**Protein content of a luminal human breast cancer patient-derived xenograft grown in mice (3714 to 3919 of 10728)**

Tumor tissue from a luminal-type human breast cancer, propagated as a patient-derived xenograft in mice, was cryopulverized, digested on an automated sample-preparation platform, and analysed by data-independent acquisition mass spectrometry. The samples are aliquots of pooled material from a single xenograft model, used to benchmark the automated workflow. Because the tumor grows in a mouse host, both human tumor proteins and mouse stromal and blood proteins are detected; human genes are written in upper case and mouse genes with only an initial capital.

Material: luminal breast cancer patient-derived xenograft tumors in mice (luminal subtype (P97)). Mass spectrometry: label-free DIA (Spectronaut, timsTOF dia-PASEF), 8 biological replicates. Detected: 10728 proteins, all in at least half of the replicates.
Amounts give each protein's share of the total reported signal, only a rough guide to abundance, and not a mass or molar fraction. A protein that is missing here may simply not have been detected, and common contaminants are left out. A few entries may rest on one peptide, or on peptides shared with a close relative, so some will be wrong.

| rank | symbol | protein name | matched species | abundance (ppm) |
| --- | --- | --- | --- | --- |
| 3714 | Vasp | Vasodilator-stimulated phosphoprotein | Mus musculus | 26 |
| 3715 | USP28 | Ubiquitin carboxyl-terminal hydrolase 28 | Homo sapiens | 26 |
| 3716 | SIGIRR | Single Ig IL-1-related receptor | Homo sapiens | 26 |
| 3717 | Mesd | LRP chaperone MESD | Mus musculus | 26 |
| 3718 | SNX8 | Sorting nexin-8 | Homo sapiens | 26 |
| 3719 | Septin9 | Septin-9 | Mus musculus | 26 |
| 3720 | EMC4 | ER membrane protein complex subunit 4 | Homo sapiens | 26 |
| 3721 | Tnni2 | Troponin I, fast skeletal muscle | Mus musculus | 26 |
| 3722 | EEFSEC | Selenocysteine-specific elongation factor | Homo sapiens | 26 |
| 3723 | MAD1L1 | Mitotic spindle assembly checkpoint protein MAD1 | Homo sapiens | 26 |
| 3724 | Coro7 | Coronin-7 | Mus musculus | 26 |
| 3725 | BRD2 | Bromodomain-containing protein 2 | Homo sapiens | 26 |
| 3726 | USP11 | Ubiquitin carboxyl-terminal hydrolase 11 | Homo sapiens | 26 |
| 3727 | TANGO2 | Transport and Golgi organization protein 2 homolog | Homo sapiens | 26 |
| 3728 | SUGP1 | SURP and G-patch domain-containing protein 1 | Homo sapiens | 26 |
| 3729 | Uso1 | General vesicular transport factor p115 | Mus musculus | 26 |
| 3730 | TXLNG | Gamma-taxilin | Homo sapiens | 26 |
| 3731 | TOP2A | DNA topoisomerase 2-alpha | Homo sapiens | 26 |
| 3732 | Krt8 | Keratin, type II cytoskeletal 8 | Mus musculus | 26 |
| 3733 | GTF3C3 | General transcription factor 3C polypeptide 3 | Homo sapiens | 26 |
| 3734 | Serpind1 | Heparin cofactor 2 | Mus musculus | 26 |
| 3735 | Ppp1r9b | Neurabin-2 | Mus musculus | 26 |
| 3736 | FOXRED1 | FAD-dependent oxidoreductase domain-containing protein 1 | Homo sapiens | 26 |
| 3737 | Map7d1 | MAP7 domain-containing protein 1 | Mus musculus | 26 |
| 3738 | STAM | Signal transducing adapter molecule 1 | Homo sapiens | 25 |
| 3739 | CYTH2 | Cytohesin-2 | Homo sapiens | 25 |
| 3740 | PANK4 | 4'-phosphopantetheine phosphatase | Homo sapiens | 25 |
| 3741 | TRUB1 | Pseudouridylate synthase TRUB1 | Homo sapiens | 25 |
| 3742 | BRAT1 | Integrator complex assembly factor BRAT1 | Homo sapiens | 25 |
| 3743 | LEMD3 | Inner nuclear membrane protein Man1 | Homo sapiens | 25 |
| 3744 | TBC1D4 | TBC1 domain family member 4 | Homo sapiens | 25 |
| 3745 | GGPS1 | Geranylgeranyl pyrophosphate synthase | Homo sapiens | 25 |
| 3746 | Ltf | Lactotransferrin | Mus musculus | 25 |
| 3747 | KHDRBS3 | KH domain-containing, RNA-binding, signal transduction-associated protein 3 | Homo sapiens | 25 |
| 3748 | ADAM10 | Disintegrin and metalloproteinase domain-containing protein 10 | Homo sapiens | 25 |
| 3749 | TEX10 | Testis-expressed protein 10 | Homo sapiens | 25 |
| 3750 | POP4 | Ribonuclease P protein subunit p29 | Homo sapiens | 25 |
| 3751 | PADI2 | Protein-arginine deiminase type-2 | Homo sapiens | 25 |
| 3752 | Dync1h1 | Cytoplasmic dynein 1 heavy chain 1 | Mus musculus | 25 |
| 3753 | RALGAPB | Ral GTPase-activating protein subunit beta | Homo sapiens | 25 |
| 3754 | CUTC | Copper homeostasis protein cutC homolog | Homo sapiens | 25 |
| 3755 | TNS3 | Tensin-3 | Homo sapiens | 25 |
| 3756 | CERT1 | Ceramide transfer protein | Homo sapiens | 25 |
| 3757 | KIF11 | Kinesin-like protein KIF11 | Homo sapiens | 25 |
| 3758 | PLEKHG3 | Pleckstrin homology domain-containing family G member 3 | Homo sapiens | 25 |
| 3759 | Niban1 | Protein Niban 1 | Mus musculus | 25 |
| 3760 | EPM2AIP1 | EPM2A-interacting protein 1 | Homo sapiens | 25 |
| 3761 | NOC2L | Nucleolar complex protein 2 homolog | Homo sapiens | 25 |
| 3762 | ELP2 | Elongator complex protein 2 | Homo sapiens | 25 |
| 3763 | Tpp1 | Tripeptidyl-peptidase 1 | Mus musculus | 25 |
| 3764 | ANKRD28 | Serine/threonine-protein phosphatase 6 regulatory ankyrin repeat subunit A | Homo sapiens | 25 |
| 3765 | PPP1R16A | Protein phosphatase 1 regulatory subunit 16A | Homo sapiens | 25 |
| 3766 | Tnnc2 | Troponin C, skeletal muscle | Mus musculus | 25 |
| 3767 | Akr1b8 | Aldose reductase-related protein 2 | Mus musculus | 25 |
| 3768 | Rai14 | Ankycorbin | Mus musculus | 25 |
| 3769 | KDM4B | Lysine-specific demethylase 4B | Homo sapiens | 25 |
| 3770 | ZFPL1 | Zinc finger protein-like 1 | Homo sapiens | 25 |
| 3771 | WDR70 | WD repeat-containing protein 70 | Homo sapiens | 25 |
| 3772 | XAB2 | Pre-mRNA-splicing factor SYF1 | Homo sapiens | 25 |
| 3773 | Nebl | LIM zinc-binding domain-containing Nebulette | Mus musculus | 25 |
| 3774 | TBC1D9B | TBC1 domain family member 9B | Homo sapiens | 25 |
| 3775 | SLC44A1 | Choline transporter-like protein 1 | Homo sapiens | 25 |
| 3776 | Blmh | Bleomycin hydrolase | Mus musculus | 25 |
| 3777 | Ctss | Cathepsin S | Mus musculus | 25 |
| 3778 | RAB11FIP5 | Rab11 family-interacting protein 5 | Homo sapiens | 25 |
| 3779 | AKT1 | RAC-alpha serine/threonine-protein kinase | Homo sapiens | 25 |
| 3780 | Ap2a2 | AP-2 complex subunit alpha-2 | Mus musculus | 25 |
| 3781 | MAGI3 | Membrane-associated guanylate kinase, WW and PDZ domain-containing protein 3 | Homo sapiens | 25 |
| 3782 | Napa | Alpha-soluble NSF attachment protein | Mus musculus | 25 |
| 3783 | EPN1 | Epsin-1 | Homo sapiens | 25 |
| 3784 | HEATR5A | HEAT repeat-containing protein 5A | Homo sapiens | 25 |
| 3785 | MBOAT7 | Membrane-bound acylglycerophosphatidylinositol O-acyltransferase MBOAT7 | Homo sapiens | 25 |
| 3786 | Bax | Apoptosis regulator BAX | Mus musculus | 25 |
| 3787 | BACC1 | BPTF-associated chromatin complex component 1 | Homo sapiens | 25 |
| 3788 | MPG | DNA-3-methyladenine glycosylase | Homo sapiens | 25 |
| 3789 | TMEM68 | DGAT1/2-independent enzyme synthesizing storage lipids | Homo sapiens | 25 |
| 3790 | ADAM9 | Disintegrin and metalloproteinase domain-containing protein 9 | Homo sapiens | 25 |
| 3791 | CHTF18 | Chromosome transmission fidelity protein 18 homolog | Homo sapiens | 25 |
| 3792 | SLC1A4 | Neutral amino acid transporter A | Homo sapiens | 25 |
| 3793 | NBAS | NBAS subunit of NRZ tethering complex | Homo sapiens | 25 |
| 3794 | NECTIN4 | Nectin-4 | Homo sapiens | 25 |
| 3795 | PPAN | Suppressor of SWI4 1 homolog | Homo sapiens | 25 |
| 3796 | IGF2R | Cation-independent mannose-6-phosphate receptor | Homo sapiens | 25 |
| 3797 | PARP14 | Protein mono-ADP-ribosyltransferase PARP14 | Homo sapiens | 25 |
| 3798 | DHRS1 | Dehydrogenase/reductase SDR family member 1 | Homo sapiens | 25 |
| 3799 | SIL1 | Nucleotide exchange factor SIL1 | Homo sapiens | 25 |
| 3800 | Eps8l2 | Epidermal growth factor receptor kinase substrate 8-like protein 2 | Mus musculus | 25 |
| 3801 | ARMC6 | Armadillo repeat-containing protein 6 | Homo sapiens | 25 |
| 3802 | Decr1 | 2,4-dienoyl-CoA reductase [(3E)-enoyl-CoA-producing], mitochondrial | Mus musculus | 25 |
| 3803 | ELOVL5 | Very long chain fatty acid elongase 5 | Homo sapiens | 25 |
| 3804 | STAG2 | Cohesin subunit SA-2 | Homo sapiens | 25 |
| 3805 | HIP1R | Huntingtin-interacting protein 1-related protein | Homo sapiens | 25 |
| 3806 | NCBP1 | Nuclear cap-binding protein subunit 1 | Homo sapiens | 25 |
| 3807 | Hddc2 | 5'-deoxynucleotidase HDDC2 | Mus musculus | 25 |
| 3808 | ADI1 | Acireductone dioxygenase | Homo sapiens | 25 |
| 3809 | Rbmxl1 | RNA binding motif protein, X-linked-like-1 | Mus musculus | 25 |
| 3810 | MED4 | Mediator of RNA polymerase II transcription subunit 4 | Homo sapiens | 25 |
| 3811 | PKN2 | Serine/threonine-protein kinase N2 | Homo sapiens | 25 |
| 3812 | ARAP1 | Arf-GAP with Rho-GAP domain, ANK repeat and PH domain-containing protein 1 | Homo sapiens | 25 |
| 3813 | GYS1 | Glycogen [starch] synthase, muscle | Homo sapiens | 25 |
| 3814 | XPO7 | Exportin-7 | Homo sapiens | 25 |
| 3815 | SEPTIN5 | Septin-5 | Homo sapiens | 25 |
| 3816 | Sdf4 | 45 kDa calcium-binding protein | Mus musculus | 25 |
| 3817 | ADO | 2-aminoethanethiol dioxygenase | Homo sapiens | 25 |
| 3818 | SIRT5 | NAD-dependent protein deacylase sirtuin-5, mitochondrial | Homo sapiens | 25 |
| 3819 | Hnrnpa0 | Heterogeneous nuclear ribonucleoprotein A0 | Mus musculus | 25 |
| 3820 | PITHD1 | PITH domain-containing protein 1 | Homo sapiens | 25 |
| 3821 | AUH | Methylglutaconyl-CoA hydratase, mitochondrial | Homo sapiens | 25 |
| 3822 | Exosc5 | Exosome complex component RRP46 | Mus musculus | 25 |
| 3823 | USP19 | Ubiquitin carboxyl-terminal hydrolase 19 | Homo sapiens | 25 |
| 3824 | LDLR | Low-density lipoprotein receptor | Homo sapiens | 25 |
| 3825 | NUDT12 | NAD-capped RNA hydrolase NUDT12 | Homo sapiens | 24 |
| 3826 | LAMA4 | Laminin subunit alpha-4 | Homo sapiens | 24 |
| 3827 | RPS6KA1 | Ribosomal protein S6 kinase alpha-1 | Homo sapiens | 24 |
| 3828 | Shtn1 | Shootin-1 | Mus musculus | 24 |
| 3829 | CIAO2B | Cytosolic iron-sulfur assembly component 2B | Homo sapiens | 24 |
| 3830 | ANKFY1 | Rabankyrin-5 | Homo sapiens | 24 |
| 3831 | MRPL27 | Large ribosomal subunit protein bL27m | Homo sapiens | 24 |
| 3832 | Aldh9a1 | 4-trimethylaminobutyraldehyde dehydrogenase | Mus musculus | 24 |
| 3833 | Grhpr | Glyoxylate reductase/hydroxypyruvate reductase | Mus musculus | 24 |
| 3834 | ADIPOR1 | Adiponectin receptor protein 1 | Homo sapiens | 24 |
| 3835 | RAB23 | Ras-related protein Rab-23 | Homo sapiens | 24 |
| 3836 | WASHC2C | WASH complex subunit 2C | Homo sapiens | 24 |
| 3837 | AARS2 | Alanine--tRNA ligase, mitochondrial | Homo sapiens | 24 |
| 3838 | CDK18 | Cyclin-dependent kinase 18 | Homo sapiens | 24 |
| 3839 | Gpld1 | Phosphatidylinositol-glycan-specific phospholipase D | Mus musculus | 24 |
| 3840 | Pygl | Glycogen phosphorylase, liver form | Mus musculus | 24 |
| 3841 | STK24 | Serine/threonine-protein kinase 24 | Homo sapiens | 24 |
| 3842 | VPS11 | Vacuolar protein sorting-associated protein 11 homolog | Homo sapiens | 24 |
| 3843 | LIPA | Lysosomal acid lipase/cholesteryl ester hydrolase | Homo sapiens | 24 |
| 3844 | COMMD5 | COMM domain-containing protein 5 | Homo sapiens | 24 |
| 3845 | RAB22A | Ras-related protein Rab-22A | Homo sapiens | 24 |
| 3846 | Rab1b | Ras-related protein Rab-1B | Mus musculus | 24 |
| 3847 | TMF1 | TATA element modulatory factor | Homo sapiens | 24 |
| 3848 | CRNKL1 | Crooked neck-like protein 1 | Homo sapiens | 24 |
| 3849 | MMAA | Methylmalonic aciduria type A protein, mitochondrial | Homo sapiens | 24 |
| 3850 | Sh3kbp1 | SH3 domain-containing kinase-binding protein 1 | Mus musculus | 24 |
| 3851 | GCC1 | GRIP and coiled-coil domain-containing protein 1 | Homo sapiens | 24 |
| 3852 | PPP4R2 | Serine/threonine-protein phosphatase 4 regulatory subunit 2 | Homo sapiens | 24 |
| 3853 | OCIAD2 | OCIA domain-containing protein 2 | Homo sapiens | 24 |
| 3854 | ITPK1 | Inositol-tetrakisphosphate 1-kinase | Homo sapiens | 24 |
| 3855 | PHKG2 | Phosphorylase b kinase gamma catalytic chain, liver/testis isoform | Homo sapiens | 24 |
| 3856 | PRKAR1B | cAMP-dependent protein kinase type I-beta regulatory subunit | Homo sapiens | 24 |
| 3857 | BOLA2 | BolA-like protein 2 | Homo sapiens | 24 |
| 3858 | UBR7 | Putative E3 ubiquitin-protein ligase UBR7 | Homo sapiens | 24 |
| 3859 | TMED1 | Transmembrane emp24 domain-containing protein 1 | Homo sapiens | 24 |
| 3860 | UTP18 | U3 small nucleolar RNA-associated protein 18 homolog | Homo sapiens | 24 |
| 3861 | Fcgr2 | Low affinity immunoglobulin gamma Fc region receptor II | Mus musculus | 24 |
| 3862 | Tfip11 | Tuftelin-interacting protein 11 | Mus musculus | 24 |
| 3863 | MED1 | Mediator of RNA polymerase II transcription subunit 1 | Homo sapiens | 24 |
| 3864 | SYTL4 | Synaptotagmin-like protein 4 | Homo sapiens | 24 |
| 3865 | Uba6 | Ubiquitin-like modifier-activating enzyme 6 | Mus musculus | 24 |
| 3866 | PPM1B | Protein phosphatase 1B | Homo sapiens | 24 |
| 3867 | KNTC1 | Kinetochore-associated protein 1 | Homo sapiens | 24 |
| 3868 | SRP19 | Signal recognition particle 19 kDa protein | Homo sapiens | 24 |
| 3869 | MECR | Enoyl-[acyl-carrier-protein] reductase, mitochondrial | Homo sapiens | 24 |
| 3870 | Crkl | Crk-like protein | Mus musculus | 24 |
| 3871 | PRUNE1 | Exopolyphosphatase PRUNE1 | Homo sapiens | 24 |
| 3872 | Akap9 | A-kinase anchor protein 9 | Mus musculus | 24 |
| 3873 | ARHGEF12 | Rho guanine nucleotide exchange factor 12 | Homo sapiens | 24 |
| 3874 | ANKHD1 | Ankyrin repeat and KH domain-containing protein 1 | Homo sapiens | 24 |
| 3875 | REEP6 | Receptor expression-enhancing protein 6 | Homo sapiens | 24 |
| 3876 | UBR1 | E3 ubiquitin-protein ligase UBR1 | Homo sapiens | 24 |
| 3877 | GTF2F1 | General transcription factor IIF subunit 1 | Homo sapiens | 24 |
| 3878 | Pygb | Glycogen phosphorylase, brain form | Mus musculus | 24 |
| 3879 | ANAPC7 | Anaphase-promoting complex subunit 7 | Homo sapiens | 24 |
| 3880 | GPR107 | Protein GPR107 | Homo sapiens | 24 |
| 3881 | Ranbp2 | E3 SUMO-protein ligase RanBP2 | Mus musculus | 24 |
| 3882 | Lamp1 | Lysosome-associated membrane glycoprotein 1 | Mus musculus | 24 |
| 3883 | TAP2 | Antigen peptide transporter 2 | Homo sapiens | 24 |
| 3884 | Eln | Elastin | Mus musculus | 24 |
| 3885 | Rnpep | Aminopeptidase B | Mus musculus | 24 |
| 3886 | LRRC40 | Leucine-rich repeat-containing protein 40 | Homo sapiens | 24 |
| 3887 | SDHAF4 | Succinate dehydrogenase assembly factor 4, mitochondrial | Homo sapiens | 24 |
| 3888 | Itgb1 | Integrin beta-1 | Mus musculus | 24 |
| 3889 | SHMT1 | Serine hydroxymethyltransferase, cytosolic | Homo sapiens | 24 |
| 3890 | SPAG9 | C-Jun-amino-terminal kinase-interacting protein 4 | Homo sapiens | 24 |
| 3891 | Myg1 | MYG1 exonuclease | Mus musculus | 24 |
| 3892 | HGD | Homogentisate 1,2-dioxygenase | Homo sapiens | 24 |
| 3893 | PAK1IP1 | p21-activated protein kinase-interacting protein 1 | Homo sapiens | 24 |
| 3894 | Ndufa2 | NADH dehydrogenase [ubiquinone] 1 alpha subcomplex subunit 2 | Mus musculus | 24 |
| 3895 | HARS2 | Histidine--tRNA ligase, mitochondrial | Homo sapiens | 24 |
| 3896 | CAMSAP3 | Calmodulin-regulated spectrin-associated protein 3 | Homo sapiens | 24 |
| 3897 | TMEM192 | Transmembrane protein 192 | Homo sapiens | 24 |
| 3898 | PNKP | Bifunctional polynucleotide phosphatase/kinase | Homo sapiens | 24 |
| 3899 | Septin2 | Septin-2 | Mus musculus | 24 |
| 3900 | DUSP12 | Dual specificity protein phosphatase 12 | Homo sapiens | 24 |
| 3901 | UTP6 | U3 small nucleolar RNA-associated protein 6 homolog | Homo sapiens | 24 |
| 3902 | CNOT10 | CCR4-NOT transcription complex subunit 10 | Homo sapiens | 24 |
| 3903 | Atp5pd | ATP synthase peripheral stalk subunit d, mitochondrial | Mus musculus | 24 |
| 3904 | Hcls1 | Hematopoietic lineage cell-specific protein | Mus musculus | 24 |
| 3905 | CCDC174 | Coiled-coil domain-containing protein 174 | Homo sapiens | 24 |
| 3906 | ENPP1 | Ectonucleotide pyrophosphatase/phosphodiesterase family member 1 | Homo sapiens | 24 |
| 3907 | Ftl1 | Ferritin light chain 1 | Mus musculus | 24 |
| 3908 | As3mt | Arsenite methyltransferase | Mus musculus | 24 |
| 3909 | PTRH1 | Peptidyl-tRNA hydrolase | Homo sapiens | 24 |
| 3910 | FAM91A1 | Protein FAM91A1 | Homo sapiens | 24 |
| 3911 | ATXN3 | Ataxin-3 | Homo sapiens | 24 |
| 3912 | RASAL1 | RasGAP-activating-like protein 1 | Homo sapiens | 24 |
| 3913 | Arhgap1 | Rho GTPase-activating protein 1 | Mus musculus | 24 |
| 3914 | NAA30 | N-alpha-acetyltransferase 30 | Homo sapiens | 24 |
| 3915 | SERPINE2 | Glia-derived nexin | Homo sapiens | 24 |
| 3916 | Cd109 | CD109 antigen | Mus musculus | 24 |
| 3917 | FOXP1 | Forkhead box protein P1 | Homo sapiens | 24 |
| 3918 | C8g | Complement component C8 gamma chain | Mus musculus | 24 |
| 3919 | PALS1 | Protein PALS1 | Homo sapiens | 24 |